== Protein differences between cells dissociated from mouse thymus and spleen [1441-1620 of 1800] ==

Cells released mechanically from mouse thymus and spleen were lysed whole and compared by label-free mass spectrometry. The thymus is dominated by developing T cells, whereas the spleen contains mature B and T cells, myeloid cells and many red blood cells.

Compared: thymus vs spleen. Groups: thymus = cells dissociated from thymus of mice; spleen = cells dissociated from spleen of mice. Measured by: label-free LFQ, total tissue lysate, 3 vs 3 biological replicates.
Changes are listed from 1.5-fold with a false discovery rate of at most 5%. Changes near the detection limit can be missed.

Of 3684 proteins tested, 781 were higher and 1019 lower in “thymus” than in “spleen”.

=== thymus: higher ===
- Eif4e Eukaryotic translation initiation factor 4E [P63073] [1.7×, 3/3 agree]
- Sord Sorbitol dehydrogenase [Q64442] [1.7×, 3/3 agree]
- Abcd3 ATP-binding cassette sub-family D member 3 [P55096] [1.7×, 3/3 agree]
- Pde12 2',5'-phosphodiesterase 12 [Q3TIU4] [1.7×, 3/3 agree]
- Mrpl24 Large ribosomal subunit protein uL24m [Q9CQ06] [1.7×, 3/3 agree]
- Chmp1b1 Charged multivesicular body protein 1B1 [Q99LU0] [1.7×, 3/3 agree]
- Mrps15 Small ribosomal subunit protein uS15m [Q9DC71] [1.7×, 3/3 agree]
- H6pd GDH/6PGL endoplasmic bifunctional protein [Q8CFX1] [1.7×, 3/3 agree]
- Gss Glutathione synthetase [P51855] [1.7×, 3/3 agree]
- Sugt1 Protein SGT1 homolog [Q9CX34] [1.7×, 3/3 agree]
- Tbl2 Transducin beta-like protein 2 [Q9R099] [1.7×, 3/3 agree]
- Rnaseh2c Ribonuclease H2 subunit C [Q9CQ18] [1.7×, 3/3 agree]
- Mrps24 Small ribosomal subunit protein uS3m [Q9CQV5] [1.7×, 3/3 agree]
- Hmox2 Heme oxygenase 2 [O70252] [1.7×, 3/3 agree]
- Eif4b Eukaryotic translation initiation factor 4B [Q8BGD9] [1.7×, 3/3 agree]
- Emc8 ER membrane protein complex subunit 8 [O70378] [1.6×, 3/3 agree]
- Mitd1 MIT domain-containing protein 1 [Q8VDV8] [1.6×, 3/3 agree]
- Sash3 SAM and SH3 domain-containing protein 3 [Q8K352] [1.6×, 3/3 agree]
- Mrpl47 Large ribosomal subunit protein uL29m [Q8K2Y7] [1.6×, 3/3 agree]
- Itpa Inosine triphosphate pyrophosphatase [Q9D892] [1.6×, 3/3 agree]
- Nudt3 Diphosphoinositol polyphosphate phosphohydrolase 1 [Q9JI46] [1.6×, 3/3 agree]
- Paics Bifunctional phosphoribosylaminoimidazole carboxylase/phosphoribosylaminoimidazole succinocarboxamide synthetase [Q9DCL9] [1.6×, 3/3 agree]
- Ncl Nucleolin [P09405] [1.6×, 3/3 agree]
- Lgals9 Galectin-9 [O08573] [1.6×, 3/3 agree]
- Gabpb1 GA-binding protein subunit beta-1 [Q00420] [1.6×, 3/3 agree]
- Srm Spermidine synthase [Q64674] [1.6×, 3/3 agree]
- Saal1 Protein SAAL1 [Q9D2C2] [1.6×, 3/3 agree]
- Mef2d Myocyte-specific enhancer factor 2D [Q63943] [1.6×, 3/3 agree]
- Dnajc7 DnaJ homolog subfamily C member 7 [Q9QYI3] [1.6×, 3/3 agree]
- Nap1l4 Nucleosome assembly protein 1-like 4 [Q78ZA7] [1.6×, 3/3 agree]
- Mrto4 mRNA turnover protein 4 homolog [Q9D0I8] [1.6×, 3/3 agree]
- Atxn7l3b Ataxin-7-like protein 3B [Q3UD01] [1.6×, 3/3 agree]
- Pa2g4 Proliferation-associated protein 2G4 [P50580] [1.6×, 3/3 agree]
- Hprt1 Hypoxanthine-guanine phosphoribosyltransferase [P00493] [1.6×, 3/3 agree]
- Spag7 Sperm-associated antigen 7 [Q7TNE3] [1.6×, 3/3 agree]
- Fen1 Flap endonuclease 1 [P39749] [1.6×, 3/3 agree]
- Anapc4 Anaphase-promoting complex subunit 4 [Q91W96] [1.6×, 3/3 agree]
- Mrps9 Small ribosomal subunit protein uS9m [Q9D7N3] [1.6×, 3/3 agree]
- Chchd2 Coiled-coil-helix-coiled-coil-helix domain-containing protein 2 [Q9D1L0] [1.6×, 3/3 agree]
- Ints7 Integrator complex subunit 7 [Q7TQK1] [1.6×, 3/3 agree]
- Eif1/Eif1b Eukaryotic translation initiation factor 1 [P48024] [1.6×, 3/3 agree]
- Mpp1 55 kDa erythrocyte membrane protein [P70290] [1.6×, 3/3 agree]
- Rpa2 Replication protein A 32 kDa subunit [Q62193] [1.6×, 3/3 agree]
- Upf1 Regulator of nonsense transcripts 1 [Q9EPU0] [1.6×, 3/3 agree]
- Mrps23 Small ribosomal subunit protein mS23 [Q8VE22] [1.6×, 3/3 agree]
- Ciapin1 Anamorsin [Q8WTY4] [1.6×, 3/3 agree]
- Mcu Calcium uniporter protein, mitochondrial [Q3UMR5] [1.6×, 3/3 agree]
- Ccar2 Cell cycle and apoptosis regulator protein 2 [Q8VDP4] [1.6×, 3/3 agree]
- Pold1 DNA polymerase delta catalytic subunit [P52431] [1.6×, 3/3 agree]
- Pycr2 Pyrroline-5-carboxylate reductase 2 [Q922Q4] [1.6×, 3/3 agree]
- Pptc7 Protein phosphatase PTC7 homolog [Q6NVE9] [1.6×, 3/3 agree]
- Ola1 Obg-like ATPase 1 [Q9CZ30] [1.6×, 3/3 agree]
- Mrps22 Small ribosomal subunit protein mS22 [Q9CXW2] [1.6×, 3/3 agree]
- Ilf3 Interleukin enhancer-binding factor 3 [Q9Z1X4] [1.6×, 3/3 agree]
- Kif5b Kinesin-1 heavy chain [Q61768] [1.6×, 3/3 agree]
- Ube2r2 Ubiquitin-conjugating enzyme E2 R2 [Q6ZWZ2] [1.6×, 3/3 agree]
- Rbbp5 Retinoblastoma-binding protein 5 [Q8BX09] [1.6×, 3/3 agree]
- Mrpl9 Large ribosomal subunit protein bL9m [Q99N94] [1.6×, 3/3 agree]
- Syf2 Pre-mRNA-splicing factor SYF2 [Q9D198] [1.6×, 3/3 agree]
- Smad3 Mothers against decapentaplegic homolog 3 [Q8BUN5] [1.6×, 3/3 agree]
- Cox17 Cytochrome c oxidase copper chaperone [P56394] [1.6×, 3/3 agree]
- Skp1 S-phase kinase-associated protein 1 [Q9WTX5] [1.6×, 3/3 agree]
- Gna13 Guanine nucleotide-binding protein subunit alpha-13 [P27601] [1.6×, 3/3 agree]
- Prune1 Exopolyphosphatase PRUNE1 [Q8BIW1] [1.6×, 3/3 agree]
- Wdr6 tRNA (34-2'-O)-methyltransferase regulator WDR6 [Q99ME2] [1.6×, 3/3 agree]
- Tiprl TIP41-like protein [Q8BH58] [1.6×, 3/3 agree]
- Adss2 Adenylosuccinate synthetase isozyme 2 [P46664] [1.6×, 3/3 agree]
- Mrpl41 Large ribosomal subunit protein mL41 [Q9CQN7] [1.6×, 3/3 agree]
- Ranbp9 Ran-binding protein 9 [P69566] [1.6×, 3/3 agree]
- Ipo11 Importin-11 [Q8K2V6] [1.6×, 3/3 agree]
- Vta1 Vacuolar protein sorting-associated protein VTA1 homolog [Q9CR26] [1.6×, 3/3 agree]
- Poldip3 Polymerase delta-interacting protein 3 [Q8BG81] [1.6×, 2/2 agree]
- H4c1 Histone H4 [P62806] [1.6×, 3/3 agree]
- Wdr73 Integrator complex assembly factor WDR73 [Q9CWR1] [1.6×, 3/3 agree]
- Helb DNA helicase B [Q6NVF4] [1.6×, 3/3 agree]
- Eif4a1 Eukaryotic initiation factor 4A-I [P60843] [1.6×, 3/3 agree]
- Scyl2 SCY1-like protein 2 [Q8CFE4] [1.6×, 3/3 agree]
- Dnaja1 DnaJ homolog subfamily A member 1 [P63037] [1.6×, 3/3 agree]
- Prrc2a Protein PRRC2A [Q7TSC1] [1.6×, 3/3 agree]
- Gsk3a Glycogen synthase kinase-3 alpha [Q2NL51] [1.6×, 3/3 agree]
- Rpp30 Ribonuclease P protein subunit p30 [O88796] [1.5×, 3/3 agree]
- Hdgfl2 Hepatoma-derived growth factor-related protein 2 [Q3UMU9] [1.5×, 3/3 agree]
- Atp6v1f V-type proton ATPase subunit F [Q9D1K2] [1.5×, 3/3 agree]
- Fxn Frataxin, mitochondrial [O35943] [1.5×, 3/3 agree]
- Unc45a Protein unc-45 homolog A [Q99KD5] [1.5×, 3/3 agree]
- Nudcd3 NudC domain-containing protein 3 [Q8R1N4] [1.5×, 3/3 agree]
- Ywhae 14-3-3 protein epsilon [P62259] [1.5×, 3/3 agree]
- Sh3glb2 Endophilin-B2 [Q8R3V5] [1.5×, 3/3 agree]
- Cab39 Calcium-binding protein 39 [Q06138] [1.5×, 3/3 agree]
- Qrich1 Transcriptional regulator QRICH1 [Q3UA37] [1.5×, 3/3 agree]

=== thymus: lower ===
- Calr Calreticulin [P14211] [1.9×, 3/3 agree]
- Wdr18 WD repeat-containing protein 18 [Q4VBE8] [1.9×, 3/3 agree]
- Aarsd1 Alanyl-tRNA editing protein Aarsd1 [Q3THG9] [1.9×, 3/3 agree]
- Tm9sf3 Transmembrane 9 superfamily member 3 [Q9ET30] [1.9×, 3/3 agree]
- Tmem33 Transmembrane protein 33 [Q9CR67] [1.9×, 3/3 agree]
- Hsd17b8 (3R)-3-hydroxyacyl-CoA dehydrogenase [P50171] [1.9×, 3/3 agree]
- Helz2 3'-5' exoribonuclease HELZ2 [E9QAM5] [1.9×, 2/2 agree]
- Acadl Long-chain specific acyl-CoA dehydrogenase, mitochondrial [P51174] [1.9×, 3/3 agree]
- Srsf1 Serine/arginine-rich splicing factor 1 [Q6PDM2] [1.9×, 3/3 agree]
- Safb Scaffold attachment factor B1 [D3YXK2] [1.9×, 3/3 agree]
- Mapk3 Mitogen-activated protein kinase 3 [Q63844] [1.9×, 3/3 agree]
- Pnp Purine nucleoside phosphorylase [P23492] [1.9×, 3/3 agree]
- Gbe1 1,4-alpha-glucan-branching enzyme [Q9D6Y9] [1.9×, 3/3 agree]
- Ppp1r11 E3 ubiquitin-protein ligase PPP1R11 [Q8K1L5] [1.9×, 3/3 agree]
- Actr3 Actin-related protein 3 [Q99JY9] [1.9×, 3/3 agree]
- Pelp1 Proline-, glutamic acid- and leucine-rich protein 1 [Q9DBD5] [1.9×, 3/3 agree]
- Arpc2 Actin-related protein 2/3 complex subunit 2 [Q9CVB6] [1.9×, 3/3 agree]
- Rrbp1 Ribosome-binding protein 1 [Q99PL5] [1.9×, 3/3 agree]
- Pts 6-pyruvoyl tetrahydrobiopterin synthase [Q9R1Z7] [1.9×, 3/3 agree]
- Gstt2 Glutathione S-transferase theta-2 [Q61133] [1.9×, 3/3 agree]
- Map4k1 Mitogen-activated protein kinase kinase kinase kinase 1 [P70218] [1.9×, 3/3 agree]
- Ldah Lipid droplet-associated hydrolase [Q8BVA5] [1.9×, 3/3 agree]
- RtcA RNA 3'-terminal phosphate cyclase [Q9D7H3] [1.9×, 3/3 agree]
- Rab10 Ras-related protein Rab-10 [P61027] [1.9×, 3/3 agree]
- Q9D937 Uncharacterized protein C11orf98 homolog [1.9×, 3/3 agree]
- Rab6a Ras-related protein Rab-6A [P35279] [1.9×, 3/3 agree]
- Coq6 Ubiquinone biosynthesis monooxygenase COQ6, mitochondrial [Q8R1S0] [1.9×, 3/3 agree]
- Lrba Lipopolysaccharide-responsive and beige-like anchor protein [Q9ESE1] [1.8×, 3/3 agree]
- Uqcrfs1 Cytochrome b-c1 complex subunit Rieske, mitochondrial [Q9CR68] [1.8×, 3/3 agree]
- Abcd1 ATP-binding cassette sub-family D member 1 [P48410] [1.8×, 3/3 agree]
- Rab14 Ras-related protein Rab-14 [Q91V41] [1.8×, 3/3 agree]
- Ndufa4 Cytochrome c oxidase subunit NDUFA4 [Q62425] [1.8×, 3/3 agree]
- Mapkapk2 MAP kinase-activated protein kinase 2 [P49138] [1.8×, 3/3 agree]
- Golga5 Golgin subfamily A member 5 [Q9QYE6] [1.8×, 3/3 agree]
- Atp6ap1 V-type proton ATPase subunit S1 [Q9R1Q9] [1.8×, 3/3 agree]
- Uqcr10 Cytochrome b-c1 complex subunit 9 [Q8R1I1] [1.8×, 3/3 agree]
- Acy1 Aminoacylase-1 [Q99JW2] [1.8×, 3/3 agree]
- Msn Moesin [P26041] [1.8×, 3/3 agree]
- Chm Rab proteins geranylgeranyltransferase component A 1 [Q9QXG2] [1.8×, 3/3 agree]
- Flad1 FAD synthase [Q8R123] [1.8×, 3/3 agree]
- Cpox Oxygen-dependent coproporphyrinogen-III oxidase, mitochondrial [P36552] [1.8×, 3/3 agree]
- Sdf2 Stromal cell-derived factor 2 [Q9DCT5] [1.8×, 3/3 agree]
- Zbp1 Z-DNA-binding protein 1 [Q9QY24] [1.8×, 3/3 agree]
- Gclm Glutamate--cysteine ligase regulatory subunit [O09172] [1.8×, 3/3 agree]
- Rac1 Ras-related C3 botulinum toxin substrate 1 [P63001] [1.8×, 3/3 agree]
- Cpsf3 Cleavage and polyadenylation specificity factor subunit 3 [Q9QXK7] [1.8×, 3/3 agree]
- Ap1m1 AP-1 complex subunit mu-1 [P35585] [1.8×, 3/3 agree]
- Vav2 Guanine nucleotide exchange factor VAV2 [Q60992] [1.8×, 3/3 agree]
- Ppib Peptidyl-prolyl cis-trans isomerase B [P24369] [1.8×, 3/3 agree]
- Cyth1 Cytohesin-1 [Q9QX11] [1.8×, 3/3 agree]
- Ankfy1 Rabankyrin-5 [Q810B6] [1.8×, 3/3 agree]
- Ctsa Lysosomal protective protein [P16675] [1.8×, 3/3 agree]
- Dpm1 Dolichol-phosphate mannosyltransferase subunit 1 [O70152] [1.8×, 3/3 agree]
- Mob4 MOB-like protein phocein [Q6PEB6] [1.8×, 3/3 agree]
- Lamtor5 Ragulator complex protein LAMTOR5 [Q9D1L9] [1.8×, 3/3 agree]
- Card11 Caspase recruitment domain-containing protein 11 [Q8CIS0] [1.8×, 3/3 agree]
- Slc25a22 Mitochondrial glutamate carrier 1 [Q9D6M3] [1.8×, 3/3 agree]
- Mtco2 Cytochrome c oxidase subunit 2 [P00405] [1.8×, 3/3 agree]
- Kcnab2 Voltage-gated potassium channel subunit beta-2 [P62482] [1.8×, 3/3 agree]
- Preb Guanine nucleotide-exchange factor SEC12 [Q9WUQ2] [1.8×, 3/3 agree]
- Cd2 T-cell surface antigen CD2 [P08920] [1.8×, 3/3 agree]
- Man2b1 Lysosomal alpha-mannosidase [O09159] [1.8×, 3/3 agree]
- Mpc2 Mitochondrial pyruvate carrier 2 [Q9D023] [1.8×, 3/3 agree]
- Gfer FAD-linked sulfhydryl oxidase ALR [P56213] [1.8×, 3/3 agree]
- Gbp2 Guanylate-binding protein 2 [Q9Z0E6] [1.8×, 3/3 agree]
- Ppox Protoporphyrinogen oxidase [P51175] [1.8×, 3/3 agree]
- Mtr Methionine synthase [A6H5Y3] [1.8×, 3/3 agree]
- Tbk1 Serine/threonine-protein kinase TBK1 [Q9WUN2] [1.8×, 3/3 agree]
- Dcaf11 DDB1- and CUL4-associated factor 11 [Q91VU6] [1.7×, 2/2 agree]
- Wdr81 WD repeat-containing protein 81 [Q5ND34] [1.7×, 3/3 agree]
- Rtn4 Reticulon-4 [Q99P72] [1.7×, 3/3 agree]
- Exosc7 Exosome complex exonuclease RRP42 [Q9D0M0] [1.7×, 3/3 agree]
- Malt1 Mucosa-associated lymphoid tissue lymphoma translocation protein 1 homolog [Q2TBA3] [1.7×, 2/2 agree]
- Stt3b Dolichyl-diphosphooligosaccharide--protein glycosyltransferase subunit STT3B [Q3TDQ1] [1.7×, 3/3 agree]
- Flot1 Flotillin-1 [O08917] [1.7×, 3/3 agree]
- Ethe1 Persulfide dioxygenase ETHE1, mitochondrial [Q9DCM0] [1.7×, 3/3 agree]
- Mlec Malectin [Q6ZQI3] [1.7×, 3/3 agree]
- Pds5a Sister chromatid cohesion protein PDS5 homolog A [Q6A026] [1.7×, 3/3 agree]
- Selenot Thioredoxin reductase-like selenoprotein T [P62342] [1.7×, 3/3 agree]
- Dld Dihydrolipoyl dehydrogenase, mitochondrial [O08749] [1.7×, 3/3 agree]
- Apobec3 DNA dC->dU-editing enzyme APOBEC-3 [Q99J72] [1.7×, 3/3 agree]
- Gdpd1 Lysophospholipase D GDPD1 [Q9CRY7] [1.7×, 3/3 agree]
- Fhod1 FH1/FH2 domain-containing protein 1 [Q6P9Q4] [1.7×, 3/3 agree]
- Atp13a1 Endoplasmic reticulum transmembrane helix translocase [Q9EPE9] [1.7×, 3/3 agree]
- Pabpn1 Polyadenylate-binding protein 2 [Q8CCS6] [1.7×, 3/3 agree]
- Sike1 Suppressor of IKBKE 1 [Q9CPR7] [1.7×, 3/3 agree]
- Dars2 Aspartate--tRNA ligase, mitochondrial [Q8BIP0] [1.7×, 3/3 agree]
- Creld2 Protein disulfide isomerase Creld2 [Q9CYA0] [1.7×, 3/3 agree]
- Snapin SNARE-associated protein Snapin [Q9Z266] [1.7×, 3/3 agree]
- Rdh14 Retinol dehydrogenase 14 [Q9ERI6] [1.7×, 3/3 agree]